== Wdr6 tRNA (34-2'-O)-methyltransferase regulator WDR6, Mus musculus ==

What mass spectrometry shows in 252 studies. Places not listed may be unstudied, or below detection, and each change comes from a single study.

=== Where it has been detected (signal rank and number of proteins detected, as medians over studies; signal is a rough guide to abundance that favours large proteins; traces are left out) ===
* retinal progenitor cells [rank 780 of 4700 (1 study)]
* somites [rank 1100 of 7500 (1 study)]
* anterior presomitic mesoderm [rank 1100 of 7500 (1 study)]
* posterior presomitic mesoderm [rank 1100 of 7400 (1 study)]
* MIN6 cells [rank 1500 of 8300 (1 study)]
* activated CD4+ T cells [rank 1200 of 4600 (2 studies, 1100 to 1200)]
* neural stem cells [rank 1400 of 6000 (2 studies, 1100 to 1600)]
* naive CD4+ T cells [rank 1200 of 4200 (2 studies, 650 to 1600)]
* IMG microglial cells [rank 1700 of 7700 (2 studies, 1300 to 2100)]
* reticulocytes [rank 970 of 2500 (1 study)]
* neocortex [rank 1400 of 5100 (1 study)]
* cortical neurons (Mus musculus with West Nile virus) [rank 1400 of 4800 (1 study)]
* head [rank 1500 of 5800 (1 study)]
* Hoxb8-FL cells [rank 1000 of 2600 (1 study)]
* tenocytes [rank 1700 of 6200 (1 study)]
* spinal cord stem cell cultures [rank 1500 of 4900 (1 study)]
* embryo head [rank 1900 of 7400 (1 study)]
* skin fibroblasts [rank 1600 of 5400 (1 study)]
* neuroblastoma tumor [rank 2000 of 8200 (2 studies, 1800 to 2200)]
* activated B cells [rank 1900 of 7800 (2 studies, 1600 to 2200)]
* B16-F10 cells [rank 1900 of 7400 (1 study)]
* iKras PDAC cells [rank 1600 of 5100 (1 study)]
* B16 cells [rank 1700 of 5600 (1 study)]
* spinal cord macrophages [rank 2100 of 8400 (1 study)]
* primary neurons [rank 2300 of 9200 (1 study)]
* spinal cord neural stem cells [rank 1700 of 5400 (1 study)]
* blood progenitor cells [rank 2200 of 8300 (1 study)]
* brain endothelial cells [rank 2100 of 7200 (1 study)]
* tail tendon [rank 1200 of 2300 (1 study)]
* calvarial osteoblasts [rank 1800 of 4800 (1 study)]
* embryonic fibroblasts [rank 2100 of 6400 (20 studies, middle half 1600 to 2500)]
* B cells [rank 2300 of 6800 (2 studies, 1600 to 3000)]
* NSC-34 cells [rank 2300 of 6300 (1 study)]
* CLU177 cells [rank 1900 of 4100 (1 study)]
* cytotoxic T cells [rank 2400 of 6600 (5 studies, 2000 to 3100)]
* fibroblasts [rank 2300 of 6400 (2 studies, 2000 to 2700)]
* C2C12 cells [rank 2300 of 6100 (2 studies, 2200 to 2300)]
* AML12 cells [rank 2200 of 5800 (2 studies, 1900 to 2500)]
* podocytes [rank 2500 of 7400 (1 study)]
* embryo [rank 2200 of 5700 (1 study)]
* cortical neurons [rank 2300 of 5800 (6 studies, 1100 to 3900)]
* MEF cells [rank 2200 of 5100 (1 study)]
* cancer-associated fibroblasts [rank 2300 of 5500 (1 study)]
* spermatogonia [rank 2400 of 5900 (2 studies, 2200 to 2500)]
* NCU10K cells [rank 1900 of 3600 (1 study)]
* pancreatic islets [rank 2900 of 8500 (2 studies, 2800 to 3000)]
* Th17 cells [rank 2500 of 6000 (1 study)]
* CD8+ T cells [rank 2600 of 6800 (9 studies, middle half 2500 to 2800)]
* cortical astrocytes [rank 2600 of 6500 (1 study)]
* hippocampal neurons [rank 2700 of 7300 (2 studies, 2500 to 2900)]
* T cells [rank 2700 of 6800 (2 studies, 2300 to 3000)]
* gastruloids [rank 2300 of 5000 (1 study)]
* dorsal root ganglion [rank 3100 of 8800 (2 studies, 2800 to 3400)]
* lymph node T cells [rank 2800 of 7000 (1 study)]
* LM3 cells [rank 2500 of 5800 (1 study)]
* bEnd.3 cells [rank 2400 of 5300 (2 studies, 2000 to 2800)]
* embryonic cerebral cortex [rank 2600 of 6200 (2 studies, 2300 to 2900)]
* muscle stem cells [rank 2800 of 6900 (1 study)]
* retina [rank 2700 of 6100 (5 studies, 1400 to 3000)]
* lung adenocarcinoma cells [rank 2600 of 5500 (1 study)]
* lung tumor [rank 2500 of 5000 (2 studies, 2400 to 2600)]
* preCFU-E bone marrow progenitors [rank 2400 of 4400 (1 study)]
* bone marrow-derived macrophages [rank 2800 of 6300 (5 studies, 1400 to 3900)]
* CD4+ T cells [rank 3000 of 7100 (7 studies, 2700 to 4200)]
* glomeruli [rank 3600 of 9700 (1 study)]
* microglia [rank 3400 of 8500 (2 studies, 2000 to 4700)]
* MutuDC cells [rank 3000 of 6400 (1 study)]
* alveolar type 2 cells [rank 2300 of 3700 (1 study)]
* bone marrow pro/pre-B cells [rank 2400 of 4200 (1 study)]
* neural retina [rank 3000 of 6200 (2 studies, 2600 to 3300)]
* small cell lung cancer cells [rank 2900 of 5700 (1 study)]
* thymus [rank 3400 of 7800 (3 studies, 2400 to 4100)]
* Th2 cells [rank 3200 of 7200 (2 studies, 2800 to 3600)]
* hypothalamus [rank 3200 of 6700 (4 studies, 2100 to 4100)]
* mini-oocytes [rank 3000 of 6000 (1 study)]
* thoracic aorta [rank 3500 of 7900 (1 study)]
* spermatocytes [rank 3300 of 7000 (1 study)]
* thalamus [rank 3700 of 8800 (1 study)]
* midbrain [rank 2800 of 5100 (1 study)]
* ML-1 cells [rank 3300 of 7000 (1 study)]
* cortico-hippocampal neurons [rank 2500 of 4000 (1 study)]
* embryonic stem cells [rank 3000 of 5300 (17 studies, middle half 2300 to 3100)]
* preMegE bone marrow progenitors [rank 2600 of 4200 (1 study)]
* primary myoblasts [rank 3200 of 6000 (1 study)]
* spleen B cells [rank 3200 of 5900 (2 studies, 3100 to 3200)]
* immortalized bone marrow-derived macrophages [rank 3000 of 5100 (3 studies, 2700 to 4300)]
* Ba/F3 cells [rank 3100 of 5300 (2 studies, 2700 to 3400)]
* cardiac outflow tract [rank 3300 of 6200 (1 study)]
* pancreas [rank 3700 of 7400 (2 studies, 3300 to 4000)]
* N9 microglia [rank 3400 of 6300 (1 study)]
* Pfa1 cells [rank 2700 of 4100 (1 study)]
* T-cell blasts [rank 2800 of 4100 (1 study)]
* spleen [rank 4000 of 8100 (7 studies, 2600 to 5600)]
* hepatoma cells [rank 4100 of 8600 (1 study)]
* pericytes [rank 3100 of 5000 (1 study)]
* gonadal adipose tissue [rank 3600 of 6400 (1 study)]
* BMA3.1A7 cells [rank 3300 of 5500 (1 study)]
* Hoxb8 progenitor cells [rank 3100 of 4800 (1 study)]
* NIH-3T3 cells [rank 3700 of 6800 (2 studies, 3000 to 4400)]
* Hepa 1-6 cells [rank 3500 of 6100 (2 studies, 3000 to 4100)]
* preosteoclasts [rank 3400 of 5600 (1 study)]
* J774A.1 cells [rank 3600 of 5900 (1 study)]
* naive CD8+ T cells [rank 3200 of 4700 (2 studies, 2900 to 3400)]
* marginal zone B cells [rank 3200 of 4900 (1 study)]
* splenic marginal zone B cells [rank 3300 of 4900 (1 study)]
* ovary [rank 3900 of 6900 (2 studies, 3800 to 4000)]
* hematopoietic progenitor cells [rank 3800 of 6600 (1 study)]
* subcutaneous adipose tissue [rank 4400 of 8700 (1 study)]
* bone marrow [rank 4200 of 7600 (2 studies, 3100 to 5200)]
* lung [rank 4000 of 7000 (9 studies, middle half 3500 to 4800)]
* BV-2 cells [rank 3800 of 6200 (3 studies, 3300 to 4000)]
* striatum [rank 4000 of 7000 (2 studies, 3000 to 5100)]
* LLC cells [rank 3600 of 5500 (1 study)]
* visceral adipose tissue [rank 4500 of 8700 (1 study)]
* activated splenocytes [rank 3500 of 5000 (1 study)]
* brain [rank 4100 of 6900 (12 studies, middle half 3600 to 4400)]
* testis [rank 4500 of 8500 (4 studies, 2600 to 5600)]
* E0771 cells [rank 3800 of 6000 (1 study)]
* nucleus accumbens [rank 3600 of 5400 (1 study)]
* sciatic nerve [rank 4200 of 7100 (2 studies, 4100 to 4400)]
* blood myeloid cells [rank 3900 of 6000 (1 study)]
* round spermatids [rank 4300 of 7000 (1 study)]
* cerebellum [rank 4000 of 6000 (1 study)]
* cultured microglia [rank 4300 of 7000 (1 study)]
* stomach [rank 4500 of 7700 (3 studies, 4500 to 5000)]
* γδT17 cells [rank 4000 of 6100 (1 study)]
* cerebral cortex [rank 4300 of 7000 (3 studies, 4200 to 4700)]
* liver [rank 4400 of 7100 (9 studies, middle half 3400 to 4500)]
* pluripotent stem cells [rank 4400 of 7000 (1 study)]
* hippocampus [rank 4500 of 7300 (5 studies, 3800 to 5700)]
* lung fibroblasts [rank 4500 of 7100 (1 study)]
* RAW264.7 cells [rank 4200 of 6200 (1 study)]
* brown adipose tissue [rank 4800 of 7900 (1 study)]
* pancreatic cancer cells [rank 4500 of 7100 (1 study)]
* subcutaneous white adipose tissue [rank 4200 of 6100 (1 study)]
* kidney [rank 4900 of 8200 (3 studies, 3300 to 6300)]
* large intestine [rank 4800 of 7300 (1 study)]
* forebrain [rank 5100 of 7600 (1 study)]
* gonadal white adipocytes [rank 5300 of 7600 (1 study)]
* colon [rank 6000 of 9400 (2 studies, 5800 to 6200)]
* kidney glomerulus [rank 6100 of 8800 (1 study)]

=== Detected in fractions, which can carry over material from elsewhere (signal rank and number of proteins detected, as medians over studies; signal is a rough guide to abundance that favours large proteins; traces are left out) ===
* mesothelial cells, cytosol [rank 1000 of 4200 (1 study)]
* bone marrow, cytoplasm [rank 1500 of 8000 (1 study)]
* C2C12 cells, cytoplasm [rank 1900 of 6900 (1 study)]

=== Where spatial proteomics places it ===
* cytoplasm [liver]

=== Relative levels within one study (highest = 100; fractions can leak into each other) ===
* BV-2 cells 100, cultured microglia 35, microglia 11
* dorsal spinal cord 100, dorsal root ganglion 48, paw skin 28, sciatic nerve 23
* fractions of neural stem cells: cytosol 100, whole 53, nucleus 31
* fractions of 4T1 cells: small extracellular vesicles 100, large extracellular vesicles 95, blebbisomes 70, 2800 g pellet 52, down to motile vesicles 19

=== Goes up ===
* primary B cells from mouse lymph nodes, activated in culture | LPS + IL-4 stimulation vs naive | 3.1-fold (n=3)
* primary B cells from mouse lymph nodes | activated vs naive | 1.7-fold (n=3)
* CD19+ B cells sorted from lymph nodes of adult C57BL/6 mice | LPS and IL-4 (24 h) vs naive | 2.1-fold (n=3)
* B cells purified from lymph nodes of adult C57BL/6 mice | anti-CD40 (40 h) vs naive | 1.6-fold (n=3)
* B cells purified from lymph nodes of adult C57BL/6 mice | anti-CD40 + IL-4 (40 h) vs naive | 2.4-fold (n=3)
* B cells purified from lymph nodes of adult C57BL/6 mice | anti-IgM (40 h) vs naive | 1.9-fold (n=3)
* B cells purified from lymph nodes of adult C57BL/6 mice | anti-IgM + anti-CD40 (40 h) vs naive | 1.7-fold (n=3); this study has 2 more such comparisons
* CD8+ T cells from wild-type mice | CD3/CD28 stimulation for 48 h vs not stimulated, Foxk1 knockout | 1.8-fold (n=4)
* mouse embryonic stem cell-derived gastruloids | 96 h vs 0 h | 1.8-fold (n=3)
* mouse embryonic stem cell-derived gastruloids | 120 h vs 0 h | 1.7-fold (n=3)
* mouse H2.35 liver epithelial cells | 10 µM remdesivir vs infected DMSO control | 2.8-fold (n=3)
* cultured primary mouse mast cells | IgE, IL-4 and IL-33 vs untreated | 2.1-fold (n=4)
* mouse MH22a hepatoma cells | tirapazamine-resistant subline (kept in 5 µM tirapazamine) vs parental line | 1.3-fold (n=3)
* sorted male germ cells from mouse testis | early pachytene vs zygotene spermatocytes | 2-fold (n=3)

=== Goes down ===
* splenic B cells from Cd23-cre mice activated for 24 h on CD40L-expressing feeder cells with IL-4 | Eif4a1 knockout vs wild type | 1.7-fold (n=3)
* primary B cells from mouse lymph nodes, activated in culture | rapamycin vs no rapamycin, both with anti-IgM + anti-CD40 + IL-4 | 2.5-fold (n=3)
* primary B cells from mouse lymph nodes | MYCi361 vs untreated, both activated | 2-fold (n=3)
* brain of C57BL/6J mice | 4 weeks vs 1 week of age | 2.8-fold (n=9)
* mouse E14Tg2a embryonic stem cells | CHIR99021 only (PD0325901 withdrawn) for 1 day vs 2iL | 1.7-fold (n=3)
* mini-gut organoids grown from mouse Lgr5+ intestinal stem cells in Matrigel | differentiated enterocyte-like state (Wnt inhibition with IWP-2) vs crypt-like state (Wnt stimulation with CHIR99021) | 1.9-fold (n=3)
* mini-gut organoids grown in Matrigel from mouse Lgr5+ intestinal stem cells | differentiated (Wnt inhibition, IWP-2) vs crypt-like (Wnt stimulation, CHIR99021) | 1.9-fold (n=3)
* kidney of C57BL/6J mice | 4 weeks vs 1 week of age | 1.9-fold (n=10)
* matrix vesicles isolated from extracellular matrix of MC3T3-E1 mouse osteoblast cultures | day 21 vs day 7 of osteogenic differentiation | 4.2-fold (n=3)
* neocortex lysate of CD-1 mice | E15.5 vs E14 | 1.7-fold (n=3)
* oocytes isolated from mouse ovaries | postnatal day 10 vs day 5 | quantified only in P5 (n=6)
* sorted male germ cells from mouse testis | zygotene vs leptotene spermatocytes | 2.6-fold (n=3)
* splenic B cells from adult C57BL/6J mice | fluvastatin pre-treatment vs none, both LPS + IL-4 in cholesterol-free medium | 1.5-fold (n=4)

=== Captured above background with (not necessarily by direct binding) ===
* biotin-poly-dG (15-mer) pull-downs from brain lysate of 16-week-old C57BL/6J mice vs biotin-poly-dA (15-mer) pull-downs from brain lysate of 16-week-old C57BL/6J mice | poly-dG pull-down vs poly-dA pull-down | quantified only in poly-dG (n=2)
* anti-PROX1 and control IgG chromatin pull-downs from crosslinked nuclear extracts of liver of adult C57BL/6N mice | PROX1 pull-down vs control IgG | quantified only in PROX1 (n=4)

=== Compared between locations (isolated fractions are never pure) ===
* extracellular vesicles from mouse 4T1 breast cancer cells | MoVes vs small EVs | 4.7-fold lower (n=3)
* extracellular vesicles from mouse 4T1 breast cancer cells | MoVes vs large EVs | 5.7-fold lower (n=3)
* Mus musculus | dorsal spinal cord vs dorsal root ganglia | 2.1-fold higher (n=6)
* FACS-sorted cells from mouse embryonic stem cell-derived gastruloids | BFP-positive vs reporter-negative cells | 1.8-fold lower (n=3)
* mouse neural stem cells | nucleus vs whole cell input | 1.7-fold lower (n=4)
* mouse neural stem cells | nucleus vs cytosol | 3.2-fold lower (n=4)
* Mus musculus T-cell blasts | TIS vs parental cell lysate | 2.5-fold higher (n=3)
* Mus musculus T-cell blasts | exosomes vs parental cell lysate | 6.7-fold higher (n=3)
* Mus musculus T-cell blasts | TIS vs parental cell lysate | 3.9-fold higher (n=3)
* Mus musculus | thymus vs spleen | 1.6-fold higher (n=3)